CHLRE_16g690431v5 – FAD-binding domain-containing protein, Chlamydomonas reinhardtii

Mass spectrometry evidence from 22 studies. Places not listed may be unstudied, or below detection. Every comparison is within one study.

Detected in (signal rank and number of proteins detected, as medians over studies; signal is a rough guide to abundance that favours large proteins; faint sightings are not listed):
- cultured cells; rank 310 of 2400 (18 studies, middle half 250 to 390)

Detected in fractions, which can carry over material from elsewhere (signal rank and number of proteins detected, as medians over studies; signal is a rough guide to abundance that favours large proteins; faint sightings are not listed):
- cultured cells, mitochondria; rank 30 of 600 (1 study)
- cultured cells, thylakoid membranes; rank 83 of 1300 (1 study)
- cultured cells, membranes; rank 160 of 1800 (1 study)
- thylakoids, BN-PAGE gel region; rank 110 of 820 (1 study)
- cultured cells, thylakoids; rank 190 of 2200 (1 study)
- cultured cells, lipid droplets; rank 87 of 390 (1 study)